**Peroxidasin homolog (PXDN) in Homo sapiens (entries 1 to 230 of 692)**

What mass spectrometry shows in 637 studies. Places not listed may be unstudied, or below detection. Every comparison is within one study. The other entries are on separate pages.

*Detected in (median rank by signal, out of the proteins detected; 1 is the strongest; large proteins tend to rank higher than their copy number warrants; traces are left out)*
• endothelial cells [rank 57 of 4300 (1 study)]
• iPSC-derived cardioids [rank 140 of 4600 (1 study)]
• internal thoracic artery endothelial cells [rank 150 of 3000 (1 study)]
• lentoid bodies [rank 290 of 8700 (1 study)]
• stem cell-derived cardiomyocyte aggregates [rank 210 of 4000 (1 study)]
• dermal microvascular endothelial cells [rank 280 of 6500 (1 study)]
• lung microvascular endothelial cells [rank 320 of 4600 (1 study)]
• astrocytes (Homo sapiens with Severe acute respiratory syndrome coronavirus 2) [rank 390 of 5600 (1 study)]
• astrocytes (Homo sapiens with Human immunodeficiency virus 1 with Severe acute respiratory syndrome coronavirus 2) [rank 400 of 5600 (1 study)]
• pleura [rank 400 of 5500 (1 study)]
• decidua [rank 250 of 1900 (1 study)]
• endothelial colony forming cells [rank 530 of 8300 (1 study)]
• bone marrow-derived mesenchymal stromal cells [rank 150 of 650 (1 study)]
• liver sinusoidal endothelial cells [rank 500 of 6800 (1 study)]
• dermal lymphatic endothelial cells [rank 420 of 4600 (1 study)]
• inner annulus fibrosus [rank 200 of 970 (1 study)]
• umbilical artery [rank 150 of 500 (1 study)]
• placenta barrier model [rank 600 of 7000 (1 study)]
• NP/inner annulus fibrosus [rank 230 of 990 (1 study)]
• fibroblasts (Homo sapiens with Murine respirovirus) [rank 640 of 7300 (1 study)]
• hepatic stellate cells [rank 600 of 6400 (1 study)]
• HFFF2 cells [rank 630 of 6700 (1 study)]
• MRC-5 cells (Homo sapiens with Simian adenovirus Y25 with Severe acute respiratory syndrome coronavirus 2) [rank 600 of 5900 (1 study)]
• iPSC-derived astrocytes [rank 660 of 6900 (3 studies, 420 to 2000)]
• nucleus pulposus [rank 230 of 830 (1 study)]
• liver endothelial cells [rank 760 of 8400 (1 study)]
• NCI-H929 cells [rank 770 of 8500 (1 study)]
• blood outgrowth endothelial cells [rank 760 of 8300 (1 study)]
• MRC-5 cells [rank 500 of 3600 (2 studies, 490 to 520)]
• SK-N-SH cells (Homo sapiens with Severe acute respiratory syndrome coronavirus 2) [rank 570 of 4600 (1 study)]
• induced hepatocytes [rank 670 of 5900 (1 study)]
• hESC-derived organoids [rank 750 of 7200 (1 study)]
• brain microvascular endothelial cells [rank 630 of 4900 (5 studies, 360 to 1700)]
• bronchial epithelial cells (Homo sapiens with Severe acute respiratory syndrome coronavirus 2) [rank 680 of 5400 (1 study)]
• iPSC-derived endothelial cells [rank 760 of 6700 (1 study)]
• outer annulus fibrosus [rank 360 of 1500 (1 study)]
• blood serum [rank 340 of 1300 (1 study)]
• mesangial cells [rank 800 of 6800 (1 study)]
• myospheres [rank 480 of 2500 (1 study)]
• valve interstitial cells [rank 910 of 7600 (1 study)]
• lung endothelial cells [rank 990 of 8500 (1 study)]
• midbrain organoids [rank 710 of 4400 (2 studies, 530 to 890)]
• bronchial epithelial cells (Homo sapiens with Severe acute respiratory syndrome-related coronavirus) [rank 800 of 5400 (1 study)]
• bone marrow stromal stem cells [rank 670 of 3700 (1 study)]
• cardiac endothelial cells [rank 1000 of 8400 (1 study)]
• kidney endothelial cells [rank 1000 of 8500 (1 study)]
• kidney tubular epithelial cells [rank 1100 of 9200 (1 study)]
• fibroblasts (Homo sapiens with Human betaherpesvirus 5) [rank 930 of 6900 (1 study)]
• iPSC-derived myoblasts [rank 860 of 5700 (1 study)]
• BT-549 cells [rank 990 of 7200 (2 studies, 480 to 1500)]
• colorectal cancer organoids [rank 970 of 6400 (1 study)]
• TIG-3 cells [rank 990 of 6700 (1 study)]
• iPSC-derived cardiac cells [rank 1000 of 6800 (1 study)]
• mesenchymal stem cells [rank 850 of 4800 (4 studies, 420 to 1300)]
• intervertebral disc [rank 470 of 1400 (1 study)]
• SGBS preadipocytes [rank 660 of 2600 (1 study)]
• brain endothelial cells [rank 1200 of 8500 (1 study)]
• NALM-6 cells [rank 1200 of 8100 (1 study)]
• HUVEC [rank 1100 of 6000 (7 studies, 330 to 2100)]
• 1BR3-hTERT cells [rank 1200 of 7400 (1 study)]
• foreskin fibroblasts [rank 960 of 4900 (2 studies, 500 to 1400)]
• Hs 578T cells [rank 1000 of 5600 (2 studies, 800 to 1300)]
• aortic endothelial cells [rank 1100 of 6100 (2 studies, 870 to 1300)]
• proximal tubular epithelial cells [rank 1100 of 6400 (1 study)]
• WI-38 cells [rank 730 of 2500 (1 study)]
• HLE-B3 cells [rank 1000 of 4600 (1 study)]
• bronchial epithelial cells [rank 1100 of 5500 (1 study)]
• amniotic fluid cells [rank 630 of 1800 (3 studies, 590 to 1800)]
• choroid plexus organoids [rank 1200 of 6300 (1 study)]
• brainstem organoids [rank 840 of 3000 (1 study)]
• ARPE-19 cells [rank 1300 of 6600 (2 studies, 610 to 1900)]
• colorectal tumor [rank 1400 of 8000 (2 studies, 780 to 2100)]
• A-498 cells [rank 1200 of 5300 (2 studies, 410 to 1900)]
• embryonic stem cells [rank 1400 of 7100 (6 studies, 940 to 3200)]
• astrocytes [rank 1100 of 4800 (2 studies, 270 to 2000)]
• cerebral organoids [rank 1300 of 6100 (7 studies, 360 to 2800)]
• umbilical vein endothelial cells [rank 1300 of 5900 (3 studies, 1200 to 2600)]
• hepatic progenitor cells [rank 990 of 3400 (1 study)]
• HFF-1 cells [rank 1200 of 4700 (4 studies, 630 to 2600)]
• lens capsule [rank 460 of 700 (2 studies, 310 to 600)]
• HFFF-TERT fibroblasts [rank 1400 of 6900 (2 studies, 850 to 2000)]
• aortic valve [rank 1100 of 3800 (1 study)]
• arterial media [rank 450 of 670 (1 study)]
• cholangiocytes [rank 1500 of 7500 (1 study)]
• bile duct [rank 1200 of 4600 (1 study)]
• HFF-1 cells (Homo sapiens with Human betaherpesvirus 5) [rank 1200 of 5100 (1 study)]
• osteoblasts [rank 1500 of 7100 (1 study)]
• DKFZ-BT66 cells [rank 1300 of 5700 (1 study)]
• hepatocyte-like cells [rank 1000 of 3300 (1 study)]
• H4 cells [rank 1300 of 5100 (1 study)]
• cardiac microtissue [rank 1000 of 3300 (1 study)]
• mitral valve [rank 980 of 3000 (1 study)]
• heart left ventricle [rank 1500 of 6800 (2 studies, 1300 to 1700)]
• thoracic aorta [rank 1500 of 6800 (1 study)]
• trophectoderm stem cells [rank 1000 of 3000 (1 study)]
• pancreatic duct-like organoids [rank 1300 of 5200 (2 studies, 1300 to 1400)]
• ChiPS4 cells [rank 1200 of 3900 (1 study)]
• HFFF-TERT fibroblasts (Homo sapiens with Vaccinia virus) [rank 1600 of 6900 (2 studies, 830 to 2300)]
• HFFF-TERT fibroblasts (Homo sapiens with Human betaherpesvirus 5) [rank 1600 of 7000 (2 studies, 1100 to 2100)]
• coronary artery smooth muscle cells [rank 1100 of 3600 (2 studies, 910 to 1400)]
• intervertebral disc (Homo sapiens with Mycobacterium tuberculosis) [rank 710 of 1400 (1 study)]
• iPSC-derived skeletal muscle cells [rank 650 of 1200 (1 study)]
• metastatic pancreatic ductal adenocarcinoma tumor [rank 1600 of 7000 (1 study)]
• ovarian tumor [rank 1600 of 7300 (3 studies, 1200 to 3400)]
• iPSC-derived cardiomyocytes [rank 1500 of 6200 (5 studies, 690 to 2400)]
• colon [rank 1500 of 5800 (2 studies, 390 to 2500)]
• embryoid bodies [rank 1700 of 7200 (1 study)]
• HFFF2 cells (Homo sapiens with Human betaherpesvirus 5) [rank 1600 of 6800 (1 study)]
• synovial membrane [rank 1600 of 7000 (1 study)]
• menstrual blood-derived mesenchymal stem cells [rank 710 of 1300 (1 study)]
• iPSC-derived podocytes [rank 1200 of 3400 (1 study)]
• pancreatic tumor [rank 1700 of 7600 (3 studies, 1600 to 1700)]
• naive pluripotent stem cells [rank 1300 of 4300 (1 study)]
• MFM223 and MDA-MB-231 cells [rank 1700 of 6900 (1 study)]
• ovarian carcinoma [rank 1300 of 4400 (1 study)]
• skeletal muscle organoids [rank 600 of 920 (1 study)]
• pancreatic β-like cell spheroids [rank 970 of 2400 (1 study)]
• HFF-1 cells (Homo sapiens with Monkeypox virus) [rank 1100 of 3000 (1 study)]
• 3D bone model [rank 1200 of 3300 (1 study)]
• femoral artery [rank 1200 of 3600 (1 study)]
• Burkitt lymphoma tumor [rank 1400 of 4900 (1 study)]
• subcutaneous adipose tissue [rank 1300 of 3900 (3 studies, 630 to 2100)]
• myoblasts (Homo sapiens with Zika virus) [rank 1200 of 3300 (1 study)]
• aqueous humor [rank 800 of 1500 (2 studies, 710 to 890)]
• chorionic villi [rank 800 of 1500 (1 study)]
• skeletal muscle fibers [rank 1200 of 3200 (1 study)]
• fibroblasts [rank 1600 of 5700 (6 studies, 630 to 2900)]
• cardiac organoids [rank 1500 of 5200 (2 studies, 1300 to 1700)]
• induced pluripotent stem cells [rank 1800 of 7500 (16 studies, middle half 1300 to 2600)]
• visceral adipose tissue [rank 1000 of 2400 (2 studies, 750 to 1300)]
• lung [rank 1600 of 5800 (5 studies, 1300 to 2900)]
• dental pulp stem cells [rank 1400 of 4400 (1 study)]
• hTERT RPE-1 cells [rank 1800 of 7100 (3 studies, 1700 to 2700)]
• kidney organoids [rank 1300 of 3800 (2 studies, 1000 to 1700)]
• iPSC-derived midbrain progenitor cells [rank 1800 of 6700 (1 study)]
• glomeruli [rank 1400 of 3800 (2 studies, 540 to 2200)]
• myoblasts [rank 1100 of 2700 (2 studies)]
• cardiac fibroblasts [rank 1200 of 3200 (2 studies, 680 to 1800)]
• bone marrow mesenchymal stromal cells [rank 1700 of 5800 (1 study)]
• NCH82 cells [rank 1100 of 2600 (1 study)]
• blastocyst [rank 1700 of 5800 (1 study)]
• KYSE-270 cells [rank 2000 of 8300 (1 study)]
• melanoma [rank 1900 of 7300 (1 study)]
• tumor pericytes [rank 1700 of 5600 (1 study)]
• bone marrow mesenchymal stem cells [rank 1700 of 5500 (2 studies, 1200 to 2100)]
• differentiated SH-SY5Y cells [rank 830 of 1300 (1 study)]
• RERF-LC-KJ cells [rank 1300 of 3300 (1 study)]
• renal proximal tubular epithelial cells [rank 2000 of 7500 (1 study)]
• placental villi [rank 1300 of 3200 (1 study)]
• prostate tumor orthograft (Homo sapiens with Mus musculus) [rank 1300 of 3100 (1 study)]
• placental villi (Homo sapiens with Zika virus) [rank 1300 of 3200 (1 study)]
• amnion [rank 1100 of 2100 (1 study)]
• cultured adipocytes [rank 1800 of 6000 (1 study)]
• cancer-associated fibroblasts [rank 1900 of 6700 (2 studies, 1500 to 2300)]
• carotid atherosclerotic plaque [rank 1600 of 4400 (1 study)]
• BT-20 cells [rank 2100 of 8100 (1 study)]
• DAOY cells [rank 1800 of 5900 (2 studies, 1400 to 2200)]
• glomerulus [rank 1200 of 2700 (2 studies, 820 to 1700)]
• RH36 cells [rank 1600 of 4300 (1 study)]
• retinal pigment epithelium [rank 2000 of 7100 (1 study)]
• pancreatic neuroendocrine neoplasm [rank 2000 of 7000 (1 study)]
• H9 embryonic stem cells [rank 1700 of 4600 (1 study)]
• interventricular septum [rank 1800 of 5400 (1 study)]
• OV81.2 cells [rank 2100 of 7200 (1 study)]
• renal proximal tubular epithelial cells (Homo sapiens with BK polyomavirus) [rank 2200 of 7500 (1 study)]
• Ewing sarcoma xenograft tumors (Homo sapiens with Mus musculus) [rank 1900 of 5600 (1 study)]
• PEO1 cells [rank 2000 of 6300 (1 study)]
• meibomian gland carcinoma cells [rank 1500 of 3800 (1 study)]
• Ewing sarcoma cells [rank 2200 of 7300 (1 study)]
• IMR-90 cells [rank 2200 of 7500 (1 study)]
• pancreatic stroma [rank 1900 of 5300 (1 study)]
• cytotrophoblast progenitor cells [rank 1400 of 2900 (1 study)]
• breast tumor [rank 1600 of 4100 (5 studies, 1600 to 3100)]
• carotid artery [rank 1200 of 2200 (1 study)]
• iPSC-derived cardiomyocyte differentiation culture [rank 1700 of 4400 (1 study)]
• myotubes [rank 1200 of 2300 (2 studies, 1200 to 1300)]
• coronary artery endothelial cells [rank 1600 of 3900 (4 studies, 300 to 2400)]
• RD cells [rank 2300 of 7700 (2 studies, 1400 to 3200)]
• kidney [rank 1700 of 4200 (4 studies, 1300 to 3100)]
• luminal progenitor cells [rank 2000 of 5800 (1 study)]
• skin fibroblasts [rank 1800 of 4400 (7 studies, 1100 to 2900)]
• oral squamous cell carcinoma [rank 1800 of 4600 (1 study)]
• RD cells (Homo sapiens with Enterovirus A71) [rank 1400 of 2600 (1 study)]
• left ventricle myocardium [rank 1400 of 2800 (1 study)]
• BT40 cells [rank 1800 of 4600 (1 study)]
• KGN cells [rank 1700 of 4100 (1 study)]
• urine [rank 1300 of 2100 (4 studies, 440 to 1400)]
• adipose-derived stem cells [rank 1500 of 3100 (1 study)]
• BJ-5ta cells [rank 2200 of 6400 (1 study)]
• prostate cancer organoids [rank 2300 of 7100 (1 study)]
• induced neurons [rank 2500 of 7800 (2 studies, 2100 to 2900)]
• WM239A cells [rank 2400 of 7200 (1 study)]
• skeletal muscle myotubes [rank 1600 of 3400 (2 studies, 970 to 2300)]
• MDA-MB-231 cells [rank 2100 of 5700 (18 studies, middle half 1800 to 2600)]
• low-grade serous ovarian carcinoma cell lines [rank 2100 of 5500 (1 study)]
• glioma stem cells [rank 2400 of 7000 (3 studies, 1400 to 3000)]
• patient-derived tumoroids [rank 2300 of 6600 (1 study)]
• pancreatic tumor stroma [rank 1200 of 1900 (1 study)]
• H4 neuroglioma cells [rank 1700 of 3500 (1 study)]
• ileum [rank 1700 of 3500 (1 study)]
• glioblastoma cells [rank 2400 of 6800 (4 studies, 1200 to 2900)]
• RPE1 cells [rank 2000 of 4600 (3 studies, 1700 to 2500)]
• OV231 cells [rank 2400 of 7200 (1 study)]
• teratoma [rank 1700 of 3400 (1 study)]
• hTERT-BJ-5ta fibroblasts [rank 1400 of 2300 (1 study)]
• trophoblast stem cells [rank 2100 of 5200 (2 studies, 1200 to 3000)]
• exocrine pancreas parenchyma [rank 2200 of 5900 (1 study)]
• iPSC-derived neural cells [rank 2700 of 8300 (1 study)]
• SK-BR-3 cells [rank 2200 of 5600 (1 study)]
• iPSC-derived retinal pigment epithelium [rank 2600 of 7600 (1 study)]
• colon submucosa/wall [rank 1600 of 3000 (1 study)]
• stem cell-derived cerebral organoids [rank 2200 of 5600 (1 study)]
• esophagus [rank 2100 of 4600 (2 studies, 1900 to 2200)]
• trophectoderm-like cells [rank 2800 of 8600 (1 study)]
• adipocytes [rank 1700 of 3000 (1 study)]
• fibroblasts (Homo sapiens with human cytomegalovirus) [rank 2500 of 6600 (1 study)]
• stem cell-derived islets [rank 2100 of 4700 (1 study)]
• thyroid gland [rank 2000 of 4100 (2 studies, 1400 to 2600)]
• DKFZ-BT40 cells [rank 2300 of 5600 (1 study)]
• liver metastasis [rank 2600 of 7000 (1 study)]
• neural stem cells [rank 2800 of 8400 (2 studies, 2400 to 3300)]
• MCF7 and T47D cells [rank 2700 of 7400 (1 study)]
• dermal fibroblasts [rank 2400 of 5700 (8 studies, middle half 1900 to 2500)]
• infrarenal aorta [rank 1500 of 2300 (1 study)]
• BJ fibroblasts [rank 1600 of 2500 (1 study)]
• left ventricle [rank 2300 of 5600 (4 studies, 1600 to 2900)]
• osteosarcoma cells [rank 2600 of 7100 (1 study)]
• SCC13 cells [rank 2100 of 4400 (1 study)]
• HFF cells infected with parasites (Toxoplasma gondii with Homo sapiens) [rank 2000 of 4000 (1 study)]
• 1321N1 cells [rank 3300 of 11000 (1 study)]